## Homo sapiens BCLAF3 – BCLAF1 and THRAP3 family member 3

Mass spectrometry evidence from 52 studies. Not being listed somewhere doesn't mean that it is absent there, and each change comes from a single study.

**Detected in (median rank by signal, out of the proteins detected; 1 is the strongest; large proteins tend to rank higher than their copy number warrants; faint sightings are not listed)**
• EBC-1 cells	rank 2900 of 7100 (1 study)
• RCC4 cells	rank 3100 of 6300 (1 study)
• KCNR cells	rank 4000 of 8700 (1 study)
• MAST109 cells	rank 4100 of 8700 (1 study)
• VL-17A cells	rank 3500 of 6100 (1 study)
• Mast97 cells	rank 4300 of 8700 (1 study)
• N/TERT-1 keratinocytes	rank 4000 of 6900 (1 study)
• ARPE-19 cells	rank 4400 of 8300 (1 study)
• hepatic stellate cells	rank 3900 of 6400 (1 study)
• SH-SY5Y cells	rank 4700 of 9000 (2 studies, 3900 to 5500)
• iPSC-derived neural cells	rank 4600 of 8300 (1 study)
• mesenchymal stem cells	rank 4000 of 6300 (1 study)
• proximal tubular epithelial cells	rank 4100 of 6400 (1 study)
• 22Rv1 cells	rank 4500 of 7300 (1 study)
• GAMG cells	rank 4300 of 6600 (1 study)
• OPM-2 cells	rank 4900 of 8100 (1 study)
• D283 Med cells	rank 5300 of 9600 (1 study)
• induced neurons	rank 5000 of 7600 (3 studies, 3600 to 6000)
• KBM-7 cells	rank 5100 of 7500 (1 study)
• SEM cells	rank 5400 of 8100 (1 study)
• MDA-MB-231 cells	rank 5900 of 9500 (2 studies, 5500 to 6300)
• induced pluripotent stem cells	rank 5500 of 8400 (2 studies, 4900 to 6100)
• prostate cancer cells	rank 6200 of 9600 (1 study)
• cultured cancer cells	rank 5700 of 8300 (1 study)
• SK-MEL-28 cells	rank 6800 of 11000 (1 study)
• Huh7 cells	rank 6900 of 11000 (1 study)
• LS180 cells	rank 6900 of 11000 (1 study)
• Merkel cell carcinoma xenograft tumor (Homo sapiens with Mus musculus)	rank 7300 of 11000 (1 study)
• MDA-MB-468 cells	rank 7400 of 11000 (1 study)

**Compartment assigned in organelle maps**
• nucleus (UniProt gives mitochondrion)	NCI-H1568 cells, NCI-H1975 cells, NCI-H2009 cells, NCI-H727 cells

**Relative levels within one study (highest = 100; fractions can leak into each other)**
• T47D cells 100, SUM149PT cells 81, MCF7 cells 81, MDA-MB-157 cells 77, down to BT-20 cells 49
• MDA-MB-468 cells 100, MDA-MB-231 cells 72, MDA-MB-453 cells 53, BT-549 cells 50, down to HCC1599 cells 43
• fractions of HEK293T cells: SEC61b-positive ER membrane vesicles 100, microsomes 46, whole 15

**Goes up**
• embryoid body differentiation vs undifferentiated stem cells, in embryoid bodies differentiated from human HS980 embryonic stem cells vs human HS980 embryonic stem cells: 1.4× (n=3)
• Ngn2-induced neurons (18 days) vs hiPSCs, in human hiPSC-derived Ngn2-induced neurons vs human hiPSCs: 6.2× (n=2)
• day 7 of neuronal induction vs undifferentiated iPSCs, in human iPSC-derived cells carrying doxycycline-inducible NGN2, cultured feeder-free: 3.7× (n=3)
• day 14 of neuronal induction vs undifferentiated iPSCs, in human iPSC-derived cells carrying doxycycline-inducible NGN2, cultured feeder-free: 4.4× (n=3)
• iPSC 201B7 vs parental dermal fibroblasts, in human induced pluripotent stem cells 201B7 vs human dermal fibroblasts HDF1388 in culture: 1.5× (n=3)
• day 7 of neuronal differentiation vs undifferentiated iPSCs, in human KOLF2.1J iPSCs differentiated into neurons in culture: 2× (n=5)
• day 21 of neuronal differentiation vs undifferentiated iPSCs, in human KOLF2.1J iPSCs differentiated into neurons in culture: 1.9× (n=5)
• day 28 of neuronal differentiation vs undifferentiated iPSCs, in human KOLF2.1J iPSCs differentiated into neurons in culture: 2× (n=5)
• 500 nM brequinar (7 days) vs DMSO, in human PaTu-8902 pancreatic cancer cells: 1.5× (n=3)
• differentiation for 10 days vs undifferentiated, wild type, in human SH-SY5Y neuroblastoma cells: 2× (n=3)
• DOT1L inhibitor plus EZH2 inhibitor vs DMSO, in human SU-DHL-6 diffuse large B cell lymphoma cells: 1.5× (n=4)
• SW620 vs SW480 cells, in human SW620 colorectal adenocarcinoma cells vs human SW480 colorectal adenocarcinoma cells: 1.7× (n=3)
• temozolomide for 6 days vs untreated, in human U251 glioblastoma cells under continuous temozolomide treatment: 1.6× (n=5)
• temozolomide for 10 days vs untreated, in human U251 glioblastoma cells under continuous temozolomide treatment: 1.6× (n=5)

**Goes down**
• wheldone (1 µM, 24 h) vs DMSO, in human OV231 ovarian cancer cells: 1.5× (n=3)

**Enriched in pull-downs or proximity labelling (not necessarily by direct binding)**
• VPS72 antibody IP vs GFP antibody IP, in native mononucleosome chromatin immunoprecipitates from human HEK293T cells: quantified only in VPS72 IP (n=2)

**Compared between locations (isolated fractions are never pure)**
• nuclear vs cytoplasmic fraction, mock-infected, in Homo sapiens foreskin fibroblasts: quantified only in Nucleus mock (n=3)
• liver sinusoidal endothelial cells vs hepatocytes, in Homo sapiens: 19× lower (n=3)

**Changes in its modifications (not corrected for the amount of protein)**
• S100 phosphorylation (A2AJT9): MRTX1257 (24 h) vs DMSO, in human NCI-H358 lung cancer cells: 1.4× higher (n=4)
• S100 phosphorylation (A2AJT9): MRTX1257 (72 h) vs DMSO, in human NCI-H358 lung cancer cells: 1.4× higher (n=4)
• S100 phosphorylation (A2AJT9): 8 days vs 0 min of differentiation, in human pluripotent stem cells differentiating into cerebral organoids: 1.4× higher (n=4)
• S100 phosphorylation (A2AJT9): MRTX1257 (72 h) vs DMSO, in human SW837 colorectal cancer cells: 1.5× higher (n=4)
• S106 phosphorylation (A2AJT9): kinase-dead DYRK1A(K188R)-SFB vs wild-type DYRK1A-SFB overexpression, in human RPE-1 retinal pigment epithelial cells: 1.5× lower (n=4)
• S139 phosphorylation (A2AJT9): DYRK1B-SFB overexpression (doxycycline, 36 h) vs DYRK1B control line, in human RPE1 epithelial cells: 1.6× lower (n=2)
• S139 phosphorylation (A2AJT9): 8 days vs 0 min of differentiation, in human pluripotent stem cells differentiating into cerebral organoids: 1.6× higher (n=4)
• S15 and/or S17 phosphorylation (A2AJT9): CT45 siRNA vs control siRNA, untreated, in human 59M ovarian cancer cells: 1.6× higher (n=4)
• S17 phosphorylation (A2AJT9): MRTX1257 (24 h) vs DMSO, in human MIA PaCa-2 pancreatic cancer cells: 1.7× higher (n=4)
• S17 phosphorylation (A2AJT9): MRTX1257 (72 h) vs DMSO, in human SW837 colorectal cancer cells: 2× higher (n=4)
• S192 phosphorylation (A2AJT9): vvDD-IL2 vaccinia virus infection vs mock, in human PANC-1 pancreatic carcinoma cells: 1.6× higher (n=4)
• S192 phosphorylation (A2AJT9): copanlisib (24 h) vs vehicle control (24 h), in human pancreatic ductal adenocarcinoma cells: 1.7× higher (n=3)
• S192 phosphorylation (A2AJT9): SCF (8 min) vs untreated, in human skin-derived mast cells cultured from skin: 7.8× higher (n=3)
• S192 phosphorylation (A2AJT9): SCF (30 min) vs untreated, in human skin-derived mast cells cultured from skin: 9.4× higher (n=3)
• S192 phosphorylation (A2AJT9): SCF (8 min) vs untreated, in human skin-derived mast cells cultured from foreskin tissue: 7.8× higher (n=3)
• S192 phosphorylation (A2AJT9): SCF (30 min) vs untreated, in human skin-derived mast cells cultured from foreskin tissue: 9.4× higher (n=3)
• S192 phosphorylation (A2AJT9): 4 days vs 0 min of differentiation, in human pluripotent stem cells differentiating into cerebral organoids: 1.6× higher (n=4)
• S192 phosphorylation (A2AJT9): 8 days vs 0 min of differentiation, in human pluripotent stem cells differentiating into cerebral organoids: 1.7× higher (n=4)
• S192 phosphorylation (A2AJT9): additional 10% serum (10 min) vs untreated, in human SU-DHL-4 cells: 1.6× higher (n=4)
• S192 phosphorylation (A2AJT9): LB-100 (4 µM, 12 h) vs untreated, in human SW-480 colorectal adenocarcinoma cells: 3.2× higher (n=4)
• S402 phosphorylation (A2AJT9): MRTX1257 (24 h) vs DMSO, in human NCI-H358 lung cancer cells: 1.4× lower (n=4)
• S402 phosphorylation (A2AJT9): vvDD-IL2 vaccinia virus infection vs mock, in human PANC-1 pancreatic carcinoma cells: 1.5× lower (n=4)
• S402 phosphorylation (A2AJT9): copanlisib plus subasumstat (24 h) vs vehicle control (24 h), in human pancreatic ductal adenocarcinoma cells: 1.6× lower (n=3)
• S489 phosphorylation (A2AJT9): 10% serum (10 min) vs untreated, in human HaCaT cells: 12× lower (n=4)
• S78 phosphorylation (A2AJT9): cisplatin for 24 h vs untreated, V5-CT45 cells, in human OVCAR5 ovarian cancer cells: 2.2× higher (n=4)
• S80 phosphorylation (A2AJT9): cisplatin for 24 h vs untreated, V5-CT45 cells, in human OVCAR5 ovarian cancer cells: 2.1× higher (n=4)
• S80 phosphorylation (A2AJT9): 10 µM ALGERNON (72 h) vs untreated, in human U251 glioblastoma cells: 1.8× lower (n=4)
• Y74 phosphorylation (A2AJT9): 10% serum (10 min) vs untreated, in human ML-1 cells: 34× higher (n=4)